## Protein content of Escherichia coli ATCC 25922 grown in LB to early stationary phase (rows 1–415 of 2075)

Escherichia coli ATCC 25922, a standard clinical reference strain, was grown in LB broth with DMSO as a solvent control and harvested at early stationary phase. Whole-cell lysates were digested and measured by label-free data-independent mass spectrometry, and peptides were matched to the E. coli K-12 reference proteome.

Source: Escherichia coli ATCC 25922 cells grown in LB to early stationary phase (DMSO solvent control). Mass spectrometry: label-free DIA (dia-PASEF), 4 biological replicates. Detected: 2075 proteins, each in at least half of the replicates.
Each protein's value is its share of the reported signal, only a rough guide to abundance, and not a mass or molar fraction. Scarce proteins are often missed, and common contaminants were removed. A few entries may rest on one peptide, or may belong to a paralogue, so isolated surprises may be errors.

tufB (Elongation factor Tu 2): 23000 ppm; ompA (Outer membrane protein A): 13000 ppm; grcA (Autonomous glycyl radical cofactor): 12000 ppm; rpsH (Small ribosomal subunit protein uS8): 12000 ppm; gapA (Glyceraldehyde-3-phosphate dehydrogenase A): 12000 ppm; rpsQ (Small ribosomal subunit protein uS17): 10000 ppm; rpsL (Small ribosomal subunit protein uS12): 9700 ppm; ridA (2-iminobutanoate/2-iminopropanoate deaminase): 8800 ppm; eno (Enolase): 8700 ppm; lpp (Major outer membrane lipoprotein Lpp): 8500 ppm; rplR (Large ribosomal subunit protein uL18): 8500 ppm; pflB (Formate acetyltransferase 1): 8400 ppm; aspA (Aspartate ammonia-lyase): 8200 ppm; atpA (ATP synthase subunit alpha): 8100 ppm; rpmG (Large ribosomal subunit protein bL33): 7700 ppm; hupA (DNA-binding protein HU-alpha): 7400 ppm; fabB (3-oxoacyl-[acyl-carrier-protein] synthase 1): 7300 ppm; rpsI (Small ribosomal subunit protein uS9): 7200 ppm; rpsO (Small ribosomal subunit protein uS15): 7100 ppm; rplV (Large ribosomal subunit protein uL22): 6700 ppm; aceF (Dihydrolipoyllysine-residue acetyltransferase component of pyruvate dehydrogenase complex): 6700 ppm; rpsC (Small ribosomal subunit protein uS3): 6600 ppm; aceE (Pyruvate dehydrogenase E1 component): 6500 ppm; rpmD (Large ribosomal subunit protein uL30): 6500 ppm; glyA (Serine hydroxymethyltransferase): 6400 ppm; rpsK (Small ribosomal subunit protein uS11): 6400 ppm; groEL (Chaperonin GroEL): 6300 ppm; gcvT (Aminomethyltransferase): 6300 ppm; rplB (Large ribosomal subunit protein uL2): 6200 ppm; aspC (Aspartate aminotransferase): 5300 ppm.
fabG (3-oxoacyl-[acyl-carrier-protein] reductase FabG): 5300 ppm; rplO (Large ribosomal subunit protein uL15): 5300 ppm; rpsU (Small ribosomal subunit protein bS21): 5100 ppm; groES (Co-chaperonin GroES): 5100 ppm; dnaK (Chaperone protein DnaK): 5100 ppm; cydB (Cytochrome bd-I ubiquinol oxidase subunit 2): 5000 ppm; rplE (Large ribosomal subunit protein uL5): 4800 ppm; rpsJ (Small ribosomal subunit protein uS10): 4800 ppm; malE (Maltose/maltodextrin-binding periplasmic protein): 4800 ppm; rplC (Large ribosomal subunit protein uL3): 4800 ppm; galE (UDP-glucose 4-epimerase): 4700 ppm; rpmH (Large ribosomal subunit protein bL34): 4600 ppm; rplF (Large ribosomal subunit protein uL6): 4500 ppm; icd (Isocitrate dehydrogenase [NADP]): 4500 ppm; rpsE (Small ribosomal subunit protein uS5): 4500 ppm; rplA (Large ribosomal subunit protein uL1): 4400 ppm; fabI (Enoyl-[acyl-carrier-protein] reductase [NADH] FabI): 4400 ppm; rplK (Large ribosomal subunit protein uL11): 4300 ppm; rplT (Large ribosomal subunit protein bL20): 4300 ppm; thrS (Threonine--tRNA ligase): 4200 ppm; talB (Transaldolase B): 4000 ppm; rplL (Large ribosomal subunit protein bL12): 4000 ppm; mdh (Malate dehydrogenase): 4000 ppm; lysU (Lysine--tRNA ligase, heat inducible): 4000 ppm; galK (Galactokinase): 3900 ppm; adhE (Bifunctional aldehyde-alcohol dehydrogenase AdhE): 3900 ppm; rpsD (Small ribosomal subunit protein uS4): 3900 ppm; gnd (6-phosphogluconate dehydrogenase, decarboxylating): 3900 ppm; rplQ (Large ribosomal subunit protein bL17): 3900 ppm; tsf (Elongation factor Ts): 3800 ppm.
gpmA (2,3-bisphosphoglycerate-dependent phosphoglycerate mutase): 3800 ppm; sucD (Succinate--CoA ligase [ADP-forming] subunit alpha): 3700 ppm; rpsG (Small ribosomal subunit protein uS7): 3600 ppm; pta (Phosphate acetyltransferase): 3500 ppm; pykF (Pyruvate kinase I): 3500 ppm; rpsM (Small ribosomal subunit protein uS13): 3400 ppm; atpD (ATP synthase subunit beta): 3400 ppm; cydA (Cytochrome bd-I ubiquinol oxidase subunit 1): 3400 ppm; rplJ (Large ribosomal subunit protein uL10): 3400 ppm; fusA (Elongation factor G): 3300 ppm; sodB (Superoxide dismutase [Fe]): 3200 ppm; rplI (Large ribosomal subunit protein bL9): 3200 ppm; purC (Phosphoribosylaminoimidazole-succinocarboxamide synthase): 3200 ppm; htpG (Chaperone protein HtpG): 3200 ppm; maeB (NADP-dependent malic enzyme): 3200 ppm; malP (Maltodextrin phosphorylase): 3200 ppm; ahpC (Alkyl hydroperoxide reductase C): 3000 ppm; tdcF (Putative reactive intermediate deaminase TdcF): 3000 ppm; uspF (Universal stress protein F): 3000 ppm; crp (DNA-binding transcriptional dual regulator CRP): 3000 ppm; sucB (Dihydrolipoyllysine-residue succinyltransferase component of 2-oxoglutarate dehydrogenase complex): 2900 ppm; pgk (Phosphoglycerate kinase): 2900 ppm; guaA (GMP synthase [glutamine-hydrolyzing]): 2800 ppm; rpoA (DNA-directed RNA polymerase subunit alpha): 2800 ppm; tktA (Transketolase 1): 2700 ppm; fbaA (Fructose-bisphosphate aldolase class 2): 2700 ppm; rpsS (Small ribosomal subunit protein uS19): 2600 ppm; rpsB (Small ribosomal subunit protein uS2): 2600 ppm; crr (PTS system glucose-specific EIIA component): 2600 ppm; pykA (Pyruvate kinase II): 2600 ppm.
rplN (Large ribosomal subunit protein uL14): 2600 ppm; lacZ (Beta-galactosidase): 2500 ppm; lpdA (Dihydrolipoyl dehydrogenase): 2500 ppm; aspS (Aspartate--tRNA ligase): 2500 ppm; ihfA (Integration host factor subunit alpha): 2400 ppm; glnA (Glutamine synthetase): 2400 ppm; prs (Ribose-phosphate pyrophosphokinase): 2400 ppm; pckA (Phosphoenolpyruvate carboxykinase (ATP)): 2400 ppm; ecpC (Probable outer membrane usher protein EcpC): 2400 ppm; sdhA (Succinate dehydrogenase flavoprotein subunit): 2400 ppm; fabF (3-oxoacyl-[acyl-carrier-protein] synthase 2): 2400 ppm; galM (Aldose 1-epimerase): 2300 ppm; rplD (Large ribosomal subunit protein uL4): 2300 ppm; rpsF (Small ribosomal subunit protein bS6): 2300 ppm; clpB (Chaperone protein ClpB): 2300 ppm; acpP (Acyl carrier protein): 2200 ppm; pepD (Cytosol non-specific dipeptidase): 2200 ppm; kdsA (2-dehydro-3-deoxyphosphooctonate aldolase): 2200 ppm; rpoB (DNA-directed RNA polymerase subunit beta): 2200 ppm; glcB (Malate synthase G): 2100 ppm; rpoC (DNA-directed RNA polymerase subunit beta'): 2100 ppm; sucC (Succinate--CoA ligase [ADP-forming] subunit beta): 2100 ppm; rplX (Large ribosomal subunit protein uL24): 2100 ppm; tpx (Thiol peroxidase): 2100 ppm; gcvP (Glycine dehydrogenase (decarboxylating)): 2100 ppm; ppsA (Phosphoenolpyruvate synthase): 2100 ppm; frdA (Fumarate reductase flavoprotein subunit): 2100 ppm; tig (Trigger factor): 2100 ppm; grpE (Protein GrpE): 2000 ppm; tdcE (PFL-like enzyme TdcE): 2000 ppm.
skp (Chaperone protein Skp): 1900 ppm; pnp (Polyribonucleotide nucleotidyltransferase): 1900 ppm; putA (Bifunctional protein PutA): 1900 ppm; ansB (L-asparaginase 2): 1800 ppm; hns (DNA-binding protein H-NS): 1800 ppm; rpmB (Large ribosomal subunit protein bL28): 1800 ppm; rplS (Large ribosomal subunit protein bL19): 1800 ppm; pqqU (Pyrroloquinoline quinone transporter): 1800 ppm; sucA (2-oxoglutarate dehydrogenase E1 component): 1700 ppm; rpsA (Small ribosomal subunit protein bS1): 1700 ppm; ahpF (Alkyl hydroperoxide reductase subunit F): 1700 ppm; manC (Mannose-1-phosphate guanylyltransferase): 1700 ppm; yfbU (UPF0304 protein YfbU): 1700 ppm; rpmC (Large ribosomal subunit protein uL29): 1700 ppm; flu (Antigen 43): 1600 ppm; ftsI (Peptidoglycan D,D-transpeptidase FtsI): 1600 ppm; yeaD (Putative glucose-6-phosphate 1-epimerase): 1600 ppm; moaB (Molybdenum cofactor biosynthesis protein B): 1600 ppm; gltA (Citrate synthase): 1500 ppm; acnB (Aconitate hydratase B): 1500 ppm; pfkA (ATP-dependent 6-phosphofructokinase isozyme 1): 1500 ppm; uspA (Universal stress protein A): 1500 ppm; ydjA (Putative NAD(P)H nitroreductase YdjA): 1500 ppm; efp (Elongation factor P): 1500 ppm; yncE (Uncharacterized protein YncE): 1500 ppm; glnK (Nitrogen regulatory protein GlnK): 1400 ppm; nrdA (Ribonucleoside-diphosphate reductase 1 subunit alpha): 1400 ppm; minE (Cell division topological specificity factor): 1400 ppm; upp (Uracil phosphoribosyltransferase): 1400 ppm; tdcB (L-threonine dehydratase catabolic TdcB): 1400 ppm.
tolC (Outer membrane protein TolC): 1400 ppm; atpH (ATP synthase subunit delta): 1400 ppm; rpmA (Large ribosomal subunit protein bL27): 1300 ppm; serS (Serine--tRNA ligase): 1300 ppm; rplP (Large ribosomal subunit protein uL16): 1300 ppm; raiA (Ribosome-associated inhibitor A): 1300 ppm; rpsT (Small ribosomal subunit protein bS20): 1300 ppm; rplU (Large ribosomal subunit protein bL21): 1300 ppm; dksA (RNA polymerase-binding transcription factor DksA): 1300 ppm; asnS (Asparagine--tRNA ligase): 1300 ppm; ompW (Outer membrane protein W): 1300 ppm; gpt (Xanthine-guanine phosphoribosyltransferase): 1300 ppm; mgsA (Methylglyoxal synthase): 1300 ppm; manX (PTS system mannose-specific EIIAB component): 1300 ppm; ptsH (Phosphocarrier protein HPr): 1300 ppm; dxs (1-deoxy-D-xylulose-5-phosphate synthase): 1300 ppm; ydfG (NADP-dependent 3-hydroxy acid dehydrogenase YdfG): 1300 ppm; btsT (Pyruvate/proton symporter BtsT): 1300 ppm; katG (Catalase-peroxidase): 1300 ppm; ydeN (Uncharacterized sulfatase YdeN): 1300 ppm; ydfZ (Putative selenoprotein YdfZ): 1300 ppm; elbB (Glyoxalase ElbB): 1300 ppm; rraA (Regulator of ribonuclease activity A): 1300 ppm; udp (Uridine phosphorylase): 1300 ppm; eda (KHG/KDPG aldolase): 1200 ppm; hemL (Glutamate-1-semialdehyde 2,1-aminomutase): 1200 ppm; frdC (Fumarate reductase subunit C): 1200 ppm; rpsN (Small ribosomal subunit protein uS14): 1200 ppm; mglB (D-galactose/methyl-galactoside binding periplasmic protein MglB): 1200 ppm; tnaA (Tryptophanase): 1200 ppm.
rpoD (RNA polymerase sigma factor RpoD): 1200 ppm; ucpA (Oxidoreductase UcpA): 1200 ppm; fes (Iron(III) enterobactin esterase): 1200 ppm; accD (Acetyl-coenzyme A carboxylase carboxyl transferase subunit beta): 1200 ppm; asnA (Aspartate--ammonia ligase): 1200 ppm; lon (Lon protease): 1200 ppm; rbsB (Ribose import binding protein RbsB): 1200 ppm; nuoG (NADH-quinone oxidoreductase subunit G): 1200 ppm; rplM (Large ribosomal subunit protein uL13): 1200 ppm; cysK (Cysteine synthase A): 1200 ppm; yciI (Protein YciI): 1200 ppm; trpA (Tryptophan synthase alpha chain): 1100 ppm; secD (Protein translocase subunit SecD): 1100 ppm; asnB (Asparagine synthetase B [glutamine-hydrolyzing]): 1100 ppm; bamA (Outer membrane protein assembly factor BamA): 1100 ppm; efeO (Iron uptake system component EfeO): 1100 ppm; nrdD (Anaerobic ribonucleoside-triphosphate reductase): 1100 ppm; ptsI (Phosphoenolpyruvate-protein phosphotransferase): 1100 ppm; manZ (PTS system mannose-specific EIID component): 1100 ppm; tmaR (Pole-localizer protein TmaR): 1100 ppm; accB (Biotin carboxyl carrier protein of acetyl-CoA carboxylase): 1100 ppm; csrA (Carbon storage regulator): 1100 ppm; fliC (Flagellin): 1100 ppm; alaS (Alanine--tRNA ligase): 1100 ppm; pgi (Glucose-6-phosphate isomerase): 1100 ppm; yggM (Uncharacterized protein YggM): 1100 ppm; dapD (2,3,4,5-tetrahydropyridine-2,6-dicarboxylate N-succinyltransferase): 1000 ppm; nusG (Transcription termination/antitermination protein NusG): 1000 ppm; manB (Phosphomannomutase): 1000 ppm; caiF (Transcriptional activatory protein CaiF): 1000 ppm.
galT (Galactose-1-phosphate uridylyltransferase): 1000 ppm; ribE (6,7-dimethyl-8-ribityllumazine synthase): 1000 ppm; ispH (4-hydroxy-3-methylbut-2-enyl diphosphate reductase): 1000 ppm; frdB (Fumarate reductase iron-sulfur subunit): 1000 ppm; leuS (Leucine--tRNA ligase): 1000 ppm; ssb (Single-stranded DNA-binding protein): 1000 ppm; fabD (Malonyl CoA-acyl carrier protein transacylase): 990 ppm; adk (Adenylate kinase): 990 ppm; tyrS (Tyrosine--tRNA ligase): 990 ppm; yebC (Probable transcriptional regulatory protein YebC): 990 ppm; selD (Selenide, water dikinase): 980 ppm; tpiA (Triosephosphate isomerase): 970 ppm; hslV (ATP-dependent protease subunit HslV): 960 ppm; atpG (ATP synthase gamma chain): 950 ppm; ftnA (Bacterial non-heme ferritin): 950 ppm; mreB (Cell shape-determining protein MreB): 940 ppm; ompC (Outer membrane porin C): 930 ppm; infC (Translation initiation factor IF-3): 930 ppm; ykgG (Uncharacterized protein YkgG): 930 ppm; ompF (Outer membrane porin F): 920 ppm; rho (Transcription termination factor Rho): 910 ppm; zapG (Z-ring associated protein G): 910 ppm; pheS (Phenylalanine--tRNA ligase alpha subunit): 900 ppm; hupB (DNA-binding protein HU-beta): 900 ppm; macB (Macrolide export ATP-binding/permease protein MacB): 890 ppm; uspG (Universal stress protein UP12): 890 ppm; deoD (Purine nucleoside phosphorylase DeoD-type): 880 ppm; bamB (Outer membrane protein assembly factor BamB): 880 ppm; gldA (Glycerol dehydrogenase): 880 ppm; cspC (Cold shock-like protein CspC): 870 ppm.
mtnN (5'-methylthioadenosine/S-adenosylhomocysteine nucleosidase): 860 ppm; ompR (DNA-binding dual transcriptional regulator OmpR): 860 ppm; nuoB (NADH-quinone oxidoreductase subunit B): 860 ppm; ftsZ (Cell division protein FtsZ): 860 ppm; fbp (Fructose-1,6-bisphosphatase class 1): 860 ppm; ydgH (Protein YdgH): 850 ppm; ygiN (Probable quinol monooxygenase YgiN): 850 ppm; dps (DNA protection during starvation protein): 850 ppm; lysS (Lysine--tRNA ligase): 850 ppm; sspA (Stringent starvation protein A): 850 ppm; ihfB (Integration host factor subunit beta): 840 ppm; murA (UDP-N-acetylglucosamine 1-carboxyvinyltransferase): 840 ppm; yajC (Sec translocon accessory complex subunit YajC): 840 ppm; rpsR (Small ribosomal subunit protein bS18): 830 ppm; nusA (Transcription termination/antitermination protein NusA): 830 ppm; pheT (Phenylalanine--tRNA ligase beta subunit): 830 ppm; nuoJ (NADH-quinone oxidoreductase subunit J): 830 ppm; fepA (Ferrienterobactin receptor): 830 ppm; ychF (Ribosome-binding ATPase YchF): 820 ppm; glnH (Glutamine-binding periplasmic protein): 820 ppm; nmpC (Putative outer membrane porin protein NmpC): 820 ppm; rplY (Large ribosomal subunit protein bL25): 810 ppm; asd (Aspartate-semialdehyde dehydrogenase): 810 ppm; guaB (Inosine-5'-monophosphate dehydrogenase): 810 ppm; ghrB (Glyoxylate/hydroxypyruvate reductase B): 810 ppm; hemX (Protein HemX): 810 ppm; eco (Ecotin): 800 ppm; minD (Septum site-determining protein MinD): 800 ppm; letA (Lipophilic envelope-spanning tunnel protein A): 790 ppm; ettA (Energy-dependent translational throttle protein EttA): 790 ppm.
pal (Peptidoglycan-associated lipoprotein): 790 ppm; acs (Acetyl-coenzyme A synthetase): 790 ppm; glnS (Glutamine--tRNA ligase): 780 ppm; gnsB (Protein GnsB): 780 ppm; atpF (ATP synthase subunit b): 780 ppm; ppnP (Pyrimidine/purine nucleoside phosphorylase): 780 ppm; purH (Bifunctional purine biosynthesis protein PurH): 780 ppm; yagU (Inner membrane protein YagU): 780 ppm; glmM (Phosphoglucosamine mutase): 780 ppm; ackA (Acetate kinase): 770 ppm; entE (Enterobactin synthase component E): 770 ppm; arcA (Aerobic respiration control protein ArcA): 760 ppm; glpK (Glycerol kinase): 760 ppm; serC (Phosphoserine aminotransferase): 750 ppm; ydcH (Uncharacterized protein YdcH): 750 ppm; gyrA (DNA gyrase subunit A): 750 ppm; argS (Arginine--tRNA ligase): 750 ppm; entF (Enterobactin synthase component F): 750 ppm; hldD (ADP-L-glycero-D-manno-heptose-6-epimerase): 750 ppm; pyrH (Uridylate kinase): 750 ppm; trxA (Thioredoxin 1): 740 ppm; iscS (Cysteine desulfurase IscS): 730 ppm; purB (Adenylosuccinate lyase): 730 ppm; grxB (Glutaredoxin 2): 730 ppm; cstA (Peptide transporter CstA): 720 ppm; atpC (ATP synthase epsilon chain): 720 ppm; cadA (Inducible lysine decarboxylase): 710 ppm; fepE (Ferric enterobactin transport protein FepE): 710 ppm; pgm (Phosphoglucomutase): 710 ppm; dcd (dCTP deaminase): 700 ppm.
rmf (Ribosome modulation factor): 700 ppm; pepQ (Xaa-Pro dipeptidase): 700 ppm; fklB (FKBP-type 22 kDa peptidyl-prolyl cis-trans isomerase): 700 ppm; lamB (Maltoporin): 700 ppm; ribC (Riboflavin synthase): 700 ppm; thrC (Threonine synthase): 700 ppm; dcuB (Anaerobic C4-dicarboxylate transporter DcuB): 700 ppm; oppA (Periplasmic oligopeptide-binding protein OppA): 690 ppm; btuB (Vitamin B12 transporter BtuB): 690 ppm; galU (UTP--glucose-1-phosphate uridylyltransferase): 680 ppm; frr (Ribosome-recycling factor): 670 ppm; galS (HTH-type transcriptional regulator GalS): 670 ppm; sseA (3-mercaptopyruvate sulfurtransferase): 670 ppm; ppnN (Pyrimidine/purine nucleotide 5'-monophosphate nucleosidase): 660 ppm; acrA (Multidrug efflux pump subunit AcrA): 650 ppm; thrA (Bifunctional aspartokinase/homoserine dehydrogenase 1): 650 ppm; dctA (Aerobic C4-dicarboxylate transport protein): 640 ppm; purT (Formate-dependent phosphoribosylglycinamide formyltransferase): 640 ppm; pyrG (CTP synthase): 640 ppm; purA (Adenylosuccinate synthetase): 640 ppm; gmhA (Phosphoheptose isomerase): 640 ppm; fumA (Fumarate hydratase class I, aerobic): 640 ppm; nfuA (Fe/S biogenesis protein NfuA): 630 ppm; ubiK (Ubiquinone biosynthesis accessory factor UbiK): 630 ppm; malK (Maltose/maltodextrin import ATP-binding protein MalK): 620 ppm; hybC (Hydrogenase-2 large chain): 610 ppm; fdoG (Formate dehydrogenase-O major subunit): 610 ppm; nuoF (NADH-quinone oxidoreductase subunit F): 610 ppm; infB (Translation initiation factor IF-2): 610 ppm; tdcC (Threonine/serine transporter TdcC): 600 ppm.
kbl (2-amino-3-ketobutyrate coenzyme A ligase): 600 ppm; wrbA (NAD(P)H dehydrogenase (quinone)): 600 ppm; ftsH (ATP-dependent zinc metalloprotease FtsH): 590 ppm; secY (Protein translocase subunit SecY): 590 ppm; glmS (Glutamine--fructose-6-phosphate aminotransferase [isomerizing]): 590 ppm; luxS (S-ribosylhomocysteine lyase): 580 ppm; rne (Ribonuclease E): 580 ppm; proC (Pyrroline-5-carboxylate reductase): 580 ppm; ileS (Isoleucine--tRNA ligase): 570 ppm; accA (Acetyl-coenzyme A carboxylase carboxyl transferase subunit alpha): 570 ppm; pepN (Aminopeptidase N): 570 ppm; manY (PTS system mannose-specific EIIC component): 570 ppm; sdhB (Succinate dehydrogenase iron-sulfur subunit): 560 ppm; gpmI (2,3-bisphosphoglycerate-independent phosphoglycerate mutase): 550 ppm; rnb (Exoribonuclease 2): 550 ppm; ppiD (Periplasmic chaperone PpiD): 550 ppm; entB (Enterobactin synthase component B): 550 ppm; grxC (Glutaredoxin 3): 550 ppm; yeeZ (Protein YeeZ): 540 ppm; guaC (GMP reductase): 540 ppm; ppiB (Peptidyl-prolyl cis-trans isomerase B): 540 ppm; trxB (Thioredoxin reductase): 540 ppm; garR (2-hydroxy-3-oxopropionate reductase): 540 ppm; gltX (Glutamate--tRNA ligase): 540 ppm; entC (Isochorismate synthase EntC): 540 ppm; pyrF (Orotidine 5'-phosphate decarboxylase): 530 ppm; panB (3-methyl-2-oxobutanoate hydroxymethyltransferase): 530 ppm; folD (Bifunctional protein FolD): 530 ppm; mdoG (Glucans biosynthesis protein G): 530 ppm; speA (Biosynthetic arginine decarboxylase): 530 ppm.
uspE (Universal stress protein E): 530 ppm; gstA (Glutathione S-transferase GstA): 530 ppm; hisG (ATP phosphoribosyltransferase): 530 ppm; yggE (Uncharacterized protein YggE): 530 ppm; yajG (Uncharacterized lipoprotein YajG): 530 ppm; nuoC (NADH-quinone oxidoreductase subunit C/D): 530 ppm; glgC (Glucose-1-phosphate adenylyltransferase): 520 ppm; recA (Protein RecA): 520 ppm; menB (1,4-dihydroxy-2-naphthoyl-CoA synthase): 520 ppm; hinT (Purine nucleoside phosphoramidase): 520 ppm; pepT (Peptidase T): 520 ppm; dacA (D-alanyl-D-alanine carboxypeptidase DacA): 520 ppm; lepA (Elongation factor 4): 520 ppm; malM (Maltose operon periplasmic protein): 510 ppm; maeA (NAD-dependent malic enzyme): 510 ppm; zwf (Glucose-6-phosphate 1-dehydrogenase): 510 ppm; iadA (Isoaspartyl dipeptidase): 510 ppm; cyoA (Cytochrome bo(3) ubiquinol oxidase subunit 2): 510 ppm; ycdX (Probable phosphatase YcdX): 510 ppm; ycaO (Ribosomal protein S12 methylthiotransferase accessory factor YcaO): 500 ppm; glcG (Protein GlcG): 500 ppm; dld (Quinone-dependent D-lactate dehydrogenase): 500 ppm; carB (Carbamoyl phosphate synthase large chain): 500 ppm; fkpA (FKBP-type peptidyl-prolyl cis-trans isomerase FkpA): 500 ppm; rpmE (Large ribosomal subunit protein bL31): 500 ppm; fldA (Flavodoxin 1): 490 ppm; pntB (NAD(P) transhydrogenase subunit beta): 490 ppm; bcp (Peroxiredoxin Bcp): 490 ppm; mog (Molybdopterin adenylyltransferase): 490 ppm; eptC (Phosphoethanolamine transferase EptC): 480 ppm.
metQ (D-methionine-binding lipoprotein MetQ): 480 ppm; glnB (Nitrogen regulatory protein P-II 1): 480 ppm; sdhD (Succinate dehydrogenase hydrophobic membrane anchor subunit): 480 ppm; rpoZ (DNA-directed RNA polymerase subunit omega): 480 ppm; yhfA (Protein YhfA): 480 ppm; zapB (Cell division protein ZapB): 480 ppm; slyA (Transcriptional regulator SlyA): 480 ppm; dsbA (Thiol:disulfide interchange protein DsbA): 470 ppm; pyrI (Aspartate carbamoyltransferase regulatory chain): 470 ppm; qorA (Quinone oxidoreductase 1): 470 ppm; citE (Citrate lyase subunit beta): 470 ppm; fabA (3-hydroxydecanoyl-[acyl-carrier-protein] dehydratase): 470 ppm; slyB (Outer membrane lipoprotein SlyB): 470 ppm; cysS (Cysteine--tRNA ligase): 470 ppm; lpxA (Acyl-[acyl-carrier-protein]--UDP-N-acetylglucosamine O-acyltransferase): 470 ppm; yceH (UPF0502 protein YceH): 470 ppm; yajQ (Nucleotide-binding protein YajQ): 460 ppm; tcyJ (L-cystine-binding protein TcyJ): 460 ppm; gstB (Glutathione S-transferase GstB): 460 ppm; hisS (Histidine--tRNA ligase): 460 ppm; pepB (Peptidase B): 460 ppm; rph (Truncated inactive ribonuclease PH): 450 ppm; bamC (Outer membrane protein assembly factor BamC): 450 ppm; ybhS (Probable multidrug ABC transporter permease YbhS): 450 ppm; degP (Periplasmic serine endoprotease DegP): 450 ppm.

Elongation factor Tu, outer membrane proteins OmpA and Lpp, many ribosomal proteins and glycolytic enzymes such as GapA and enolase rank near the top, as expected for a growing Gram-negative bacterium. Pyruvate formate-lyase PflB and its spare radical subunit GrcA are also high, consistent with oxygen becoming limited in a dense shaken culture.